Proteome of roots from an aluminum-tolerant popcorn maize inbred line under control conditions (rows 1–214 of 2140)

This sample is whole roots of an aluminum-tolerant popcorn inbred line of maize (Zea mays) grown without aluminum. It served as the untreated reference for a 72-hour Al3+ exposure. Aluminum toxicity is a major constraint on crops in acid soils, where it stunts roots; tolerant genotypes rely on mechanisms such as citrate exudation and altered carbon metabolism.

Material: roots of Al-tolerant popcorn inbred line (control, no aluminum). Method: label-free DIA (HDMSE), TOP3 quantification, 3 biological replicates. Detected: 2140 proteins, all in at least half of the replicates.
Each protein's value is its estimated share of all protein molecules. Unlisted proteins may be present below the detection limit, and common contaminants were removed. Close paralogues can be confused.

1. LOC100282150, Adenosylhomocysteinase; 0.6%
2. ZEAMMB73_Zm00001d017271, Adenosine kinase 2; 0.59%
3. ENO1, Enolase 1; 0.58%
4. GAPC3, Glyceraldehyde-3-phosphate dehydrogenase 3, cytosolic; 0.58%
5. LOC100284287, O-methyltransferase ZRP4; 0.56%
6. ZEAMMB73_Zm00001d032695, Malate dehydrogenase; 0.53%
7. BX9, DIMBOA UDP-glucosyltransferase BX9; 0.48%
8. ATPB, ATP synthase subunit beta, mitochondrial; 0.47%
9. LOC542718, Glyceraldehyde-3-phosphate dehydrogenase; 0.47%
10. LOC542464, Peroxidase; 0.46%
11. LOC100274579, Phosphoglycerate kinase; 0.45%
12. LOC103650526, Heat shock 70 kDa protein 3; 0.43%
13. LOC542720, Pathogenesis related protein5; 0.41%
14. SH-1, Sucrose synthase 1; 0.38%
15. LOC100192117, Pathogenesis-related protein 10; 0.37%
16. SUS1, Sucrose synthase 2; 0.37%
17. FRK2, Fructokinase-2; 0.37%
18. LOC542525, Chitinase chem5; 0.36%
19. P08440, Fructose-bisphosphate aldolase, cytoplasmic isozyme; 0.35%
20. SBP1, Herbicide safener binding protein; 0.35%
21. atp1-a2, ATP synthase subunit alpha; 0.34%
22. ZEAMMB73_Zm00001d046449, Elongation factor 1-alpha9; 0.34%
23. ZEAMMB73_Zm00001d049409, Aconitase1; 0.34%
24. LOC103634525, Pathogenesis-related protein 10; 0.34%
25. ANT1, ADP,ATP carrier protein 1, mitochondrial; 0.34%
26. LOC541649, Eucaryotic initiation factor4; 0.34%
27. ZEAMMB73_Zm00001d031128, 5-methyltetrahydropteroyltriglutamate--homocysteine methyltransferase 1; 0.33%
28. ZEAMMB73_Zm00001d007084, Histone H2B; 0.33%
29. ZEAMMB73_Zm00001d018454, Glutathione reductase cytosolic; 0.33%
30. LOC103627222, Peptidyl-prolyl cis-trans isomerase; 0.33%
31. FRK1, Fructokinase-1; 0.33%
32. LOC100283536, HXXXD-type acyl-transferase family protein; 0.32%
33. LOC100273935, Germin-like protein; 0.31%
34. LOC100191390, Exoglucanase1; 0.31%
35. LOC100272913, Fructose-bisphosphate aldolase; 0.31%
36. LOC103653801, Adenosine kinase 2; 0.3%
37. GLU1, 4-hydroxy-7-methoxy-3-oxo-3,4-dihydro-2H-1,4-benzoxazin-2-yl glucoside beta-D-glucosidase 1, chloroplastic; 0.3%
38. pdc3, Pyruvate decarboxylase; 0.29%
39. UBF9, Ubiquitin-ribosomal protein eS31 fusion protein; 0.29%
40. adh1, Alcohol dehydrogenase 1; 0.29%
41. LOX, Lipoxygenase; 0.28%
42. GAPC1, Glyceraldehyde-3-phosphate dehydrogenase 1, cytosolic; 0.28%
43. LOC542438, Cysteine synthase; 0.28%
44. ZEAMMB73_Zm00001d007753, Eukaryotic aspartyl protease family protein; 0.28%
45. PRO4, Profilin-4; 0.28%
46. ZEAMMB73_Zm00001d033850, Tubulin alpha chain; 0.27%
47. ZEAMMB73_Zm00001d042453, Aldolase1; 0.27%
48. ZEAMMB73_Zm00001d020401, Putative cinnamyl alcohol dehydrogenase 6; 0.27%
49. LOC103639279, APx1-Cytosolic Ascorbate Peroxidase; 0.27%
50. LOC100285908, Opaque endosperm7; 0.27%
51. LOC100501585, Monodehydroascorbate reductase homolog1; 0.26%
52. LOC101027258, 60S ribosomal protein L3; 0.26%
53. ZEAMMB73_Zm00001d011086, Actin-7; 0.26%
54. ZEAMMB73_Zm00001d026458, Cysteine protease 1; 0.26%
55. LOC100283382, Peroxidase; 0.26%
56. ZEAMMB73_Zm00001d043601, Malic enzyme; 0.25%
57. LOC100304315, Aconitate hydratase; 0.25%
58. ZEAMMB73_Zm00001d039865, Triose phosphate isomerase4; 0.25%
59. LOC100279351, Peroxidase; 0.25%
60. LOC100280585, Guanine nucleotide-binding protein beta subunit-like protein; 0.25%
61. LOC100285098, Elongation factor 2; 0.24%
62. ZEAMMB73_Zm00001d012575, Protein MICRORCHIDIA 6; 0.24%
63. CPN60I, Chaperonin CPN60-1, mitochondrial; 0.24%
64. LOC100284817, Phosphoserine aminotransferase; 0.24%
65. LOC100381923, Leucine aminopeptidase 2 chloroplastic; 0.24%
66. ZEAMMB73_Zm00001d022277, TolB protein-related; 0.24%
67. LOC103654203, Putative subtilase family protein; 0.23%
68. ZEAMMB73_Zm00001d028998, Hydroxyproline-rich glycoprotein family protein; 0.23%
69. LOC100279822, S-adenosylmethionine synthase; 0.23%
70. RPS8, Small ribosomal subunit protein eS8; 0.23%
71. ZEAMMB73_Zm00001d012675, Glutathione S-transferase 1; 0.22%
72. RP-P0, Large ribosomal subunit protein uL10; 0.22%
73. LOC542360, Nucleoredoxin1; 0.22%
74. LOC100193695, Ketol-acid reductoisomerase; 0.22%
75. ZEAMMB73_Zm00001d009638, Ketol-acid reductoisomerase; 0.22%
76. ZEAMMB73_Zm00001d002543, Histone H4; 0.22%
77. ZEAMMB73_Zm00001d048021, Allene oxide synthase1; 0.22%
78. P49087, V-type proton ATPase catalytic subunit A; 0.21%
79. LOC100191614, Pyruvate kinase; 0.21%
80. ZEAMMB73_Zm00001d005315, Calcium-dependent lipid-binding (CaLB domain) family protein; 0.2%
81. ZEAMMB73_Zm00001d046336, Vacuolar proton pump2; 0.2%
82. LOC100282218, Ribosomal protein L15; 0.2%
83. LOC103648195, NAD(P)-binding Rossmann-fold superfamily protein; 0.2%
84. Q7SIC9, Transketolase, chloroplastic; 0.2%
85. ZEAMMB73_Zm00001d048102, Peptidase beta subunit; 0.2%
86. ZEAMMB73_Zm00001d043382, Aspartate aminotransferase; 0.2%
87. LOC100383654, Soluble epoxide hydrolase; 0.2%
88. LOC100191681, 60S ribosomal protein L2; 0.2%
89. GDH1, Glutamate dehydrogenase; 0.2%
90. LOC100282430, Ribosomal protein L19; 0.19%
91. LOC541617, Mitochondrial phosphate carrier protein 3 mitochondrial; 0.19%
92. BIPE2, Luminal-binding protein 2; 0.19%
93. ZEAMMB73_Zm00001d023218, Putative clathrin heavy chain family protein; 0.19%
94. ZEAMMB73_Zm00001d015426, V-type proton ATPase catalytic subunit A; 0.19%
95. LOC100194034, Peroxidase; 0.19%
96. LOC100382120, Monodehydroascorbate reductase 1 peroxisomal; 0.19%
97. ZEAMMB73_Zm00001d021891, Tubulin alpha chain; 0.19%
98. ZEAMMB73_Zm00001d043086, 23-bisphosphoglycerate-independent phosphoglycerate mutase 1; 0.19%
99. LOC103645840, D-3-phosphoglycerate dehydrogenase; 0.19%
100. ZEAMMB73_Zm00001d031659, Pyruvate dehydrogenase E1 component subunit beta; 0.19%
101. LOC541714, 5-methyltetrahydropteroyltriglutamate--homocysteine methyltransferase 1; 0.19%
102. ZEAMMB73_Zm00001d001831, Pyruvate kinase; 0.19%
103. ZEAMMB73_Zm00001d052855, HSP protein; 0.19%
104. ZEAMMB73_Zm00001d040850, Shikimate biosynthesis protein aroDE; 0.19%
105. LOC100282847, UDP-glucose 6-dehydrogenase; 0.18%
106. ZEAMMB73_Zm00001d035646, Protein kinase; 0.18%
107. LOC541700, 6-phosphogluconate dehydrogenase, decarboxylating; 0.18%
108. ZEAMMB73_Zm00001d040084, Fructose-bisphosphate aldolase; 0.18%
109. LOC100286309, Elongation factor 1-alpha; 0.18%
110. LOC100192461, Serine hydroxymethyltransferase; 0.18%
111. ZEAMMB73_Zm00001d027558, Aconitate hydratase 1; 0.17%
112. LOC542370, Catalase; 0.17%
113. ZEAMMB73_Zm00001d012770, Putative translation elongation factor family protein; 0.17%
114. ENO2, Enolase 2; 0.17%
115. LOC100216714, Glycosyl hydrolase family 81 protein; 0.17%
116. LOC100272772, Monodehydroascorbate reductase 5 mitochondrial; 0.17%
117. LOC100282948, ATP-citrate synthase; 0.17%
118. LOC103647733, O-Glycosyl hydrolase family 17 protein; 0.17%
119. ZEAMMB73_Zm00001d026490, Plasma membrane ATPase; 0.17%
120. PIP1-5, Aquaporin PIP1-5; 0.17%
121. PHI1, Glucose-6-phosphate isomerase, cytosolic; 0.16%
122. PIP1-2, Aquaporin PIP1-2; 0.16%
123. LOC542417, Tubulin beta chain; 0.16%
124. ZEAMMB73_Zm00001d019054, Methylmalonate-semialdehyde dehydrogenase [acylating] mitochondrial; 0.16%
125. GLN6, Glutamine synthetase root isozyme 1; 0.16%
126. ZEAMMB73_Zm00001d034602, Methylenetetrahydrofolate reductase; 0.16%
127. cl2-1, Legumin-like protein; 0.16%
128. ARF1, ADP-ribosylation factor; 0.16%
129. Ppc1C, Phosphoenolpyruvate carboxylase; 0.16%
130. cox2, Cytochrome c oxidase subunit 2; 0.16%
131. LOC542597, Extensin-like protein; 0.16%
132. LOC100285201, Transaminase/ transferase, transferring nitrogenous groups; 0.16%
133. ZEAMMB73_Zm00001d023379, Pyruvate kinase; 0.16%
134. LOC100285661, Acyl-coenzyme A oxidase; 0.16%
135. ZEAMMB73_Zm00001d009594, Aspartic proteinase A1; 0.16%
136. ZEAMMB73_Zm00001d024952, Aconitate hydratase; 0.15%
137. LOC732806, Restorer of fertility2; 0.15%
138. PER1, Peroxidase 1; 0.15%
139. ZEAMMB73_Zm00001d002690, Plasma membrane intrinsic protein1; 0.15%
140. LOC100286357, 60S ribosomal protein L27a-3; 0.15%
141. LOC100193705, Alanine aminotransferase 2 mitochondrial; 0.15%
142. aos2, Cytochrome P450 CYP74A19; 0.15%
143. ZEAMMB73_Zm00001d022457, Peroxidase; 0.15%
144. LOC100037765, Glucan endo-13-beta-glucosidase homolog1; 0.15%
145. LOC542177, Pyruvate kinase; 0.15%
146. ZEAMMB73_Zm00001d040721, Dihydrolipoyl dehydrogenase; 0.15%
147. ZEAMMB73_Zm00001d020898, Heat shock protein 90-2; 0.15%
148. ZEAMMB73_Zm00001d036608, Glycosyl hydrolase family 31 protein; 0.15%
149. GS1-5, Glutamine synthetase root isozyme 5; 0.15%
150. ZEAMMB73_Zm00001d039090, GTP-binding nuclear protein; 0.14%
151. GST4, Glutathione S-transferase 4; 0.14%
152. LOC103635086, ATP-citrate synthase beta chain protein 2; 0.14%
153. UPTG, Probable UDP-arabinopyranose mutase 1; 0.14%
154. ZEAMMB73_Zm00001d033623, Lipoxygenase; 0.14%
155. LOC100279549, UDP-glucose 6-dehydrogenase; 0.14%
156. ZEAMMB73_Zm00001d019563, Aquaporin PIP2-1; 0.14%
157. ZEAMMB73_Zm00001d046184, Peroxidase; 0.14%
158. LOC100282970, Putative alcohol dehydrogenase superfamily protein; 0.14%
159. LOC100216946, Guanine nucleotide-binding protein beta subunit-like protein; 0.14%
160. TUBB7, Tubulin beta-7 chain; 0.14%
161. LOC100284080, Aldolase-type TIM barrel family protein; 0.14%
162. LOC100284305, ADP,ATP carrier protein; 0.14%
163. PER2, Peroxidase 2; 0.14%
164. LOC100382582, Histone H1; 0.13%
165. ZEAMMB73_Zm00001d030725, Heat shock protein 70; 0.13%
166. gln1-3, Glutamine synthetase; 0.13%
167. LOC541699, 6-phosphogluconate dehydrogenase, decarboxylating; 0.13%
168. LOC100274472, Glutamate-oxaloacetate transaminase5; 0.13%
169. ZEAMMB73_Zm00001d004687, O-methyltransferase ZRP4; 0.13%
170. ZEAMMB73_Zm00001d049552, 60S ribosomal protein L34-3; 0.13%
171. aoc, Allene oxide cyclase; 0.13%
172. LOC542505, Peroxidase; 0.13%
173. CAD2, Cinnamyl alcohol dehydrogenase; 0.13%
174. LOC100275372, Hydroxyproline-rich glycoprotein family protein; 0.13%
175. LOC542364, Alcohol dehydrogenase 2; 0.13%
176. TIP2-3, Aquaporin TIP2-3; 0.13%
177. MMT1, Methionine S-methyltransferase; 0.13%
178. ZEAMMB73_Zm00001d048707, Glycosyltransferase; 0.13%
179. P93804, Phosphoglucomutase, cytoplasmic 1; 0.13%
180. LOC100857032, Cold shock protein 2; 0.13%
181. LOC100191846, UTP--glucose-1-phosphate uridylyltransferase; 0.13%
182. LOC100284247, Putative mitochondrial-processing peptidase subunit alpha-2 chloroplastic/mitochondrial; 0.12%
183. LOC100127507, Abscisic acid stress ripening5; 0.12%
184. P49237, Glucan endo-1,3-beta-glucosidase, acidic isoform; 0.12%
185. vdac2, Outer mitochondrial membrane protein porin; 0.12%
186. rps6-2, 40S ribosomal protein S6; 0.12%
187. CRT, Calreticulin; 0.12%
188. ZEAMMB73_Zm00001d012537, ADP-ribosylation factor A1F; 0.12%
189. LOC100274264, Malate dehydrogenase; 0.12%
190. LOC100382179, Aspartyl protease AED1; 0.12%
191. ZEAMMB73_Zm00001d003730, Histone H3.2; 0.12%
192. ZEAMMB73_Zm00001d038374, 60S ribosomal protein L36; 0.12%
193. LOC103643996, Aluminum induced protein with YGL and LRDR motifs; 0.12%
194. ZEAMMB73_Zm00001d028102, Outer mitochondrial membrane protein porin; 0.12%
195. ZEAMMB73_Zm00001d036961, Putative ATPase, V1 complex, subunit B protein isoform 1; 0.12%
196. ZEAMMB73_Zm00001d003974, Phosphoenolpyruvate carboxylase family protein; 0.12%
197. ZEAMMB73_Zm00001d032789, Chaperonin2; 0.12%
198. LOC100285211, Putative UDP-arabinopyranose mutase 5; 0.12%
199. ZEAMMB73_Zm00001d007160, Peroxidase; 0.11%
200. ZEAMMB73_Zm00001d037873, Elongation factor 1-alpha; 0.11%
201. ZEAMMB73_Zm00001d019467, Spermidine synthase 2; 0.11%
202. LOC100274274, Cytochrome P450 98A3; 0.11%
203. ZEAMMB73_Zm00001d036541, Insect resistance2; 0.11%
204. ZEAMMB73_Zm00001d020669, Formate tetrahyrofolate ligase; 0.11%
205. LOC100273121, Carboxypeptidase; 0.11%
206. LOC100192017, D-amino-acid transaminase chloroplastic; 0.11%
207. ZEAMMB73_Zm00001d036031, Serine/threonine-protein phosphatase 2A 65 kDa regulatory subunit A beta isoform; 0.11%
208. LOC109943525, Phenylalanine ammonia-lyase; 0.11%
209. LOC100273404, Actin-7; 0.11%
210. LOC100274318, Mitochondrial dicarboxylate/tricarboxylate transporter DTC; 0.11%
211. LOC541795, Voltage-dependent anion channel protein1b; 0.11%
212. ZEAMMB73_Zm00001d040509, Tubulin beta chain; 0.11%
213. ZEAMMB73_Zm00001d042022, Peroxidase; 0.11%
214. LOC542617, 40S ribosomal protein S27; 0.11%

Adenosylhomocysteinase and adenosine kinase rank at the top, both part of the S-adenosylmethionine methyl cycle that supplies methylation reactions, alongside the O-methyltransferase ZRP4. Glycolytic enzymes, the benzoxazinoid enzyme BX9 and pathogenesis-related proteins PR-5 and PR-10 are also prominent. Sucrose synthases and fructokinases are abundant as well.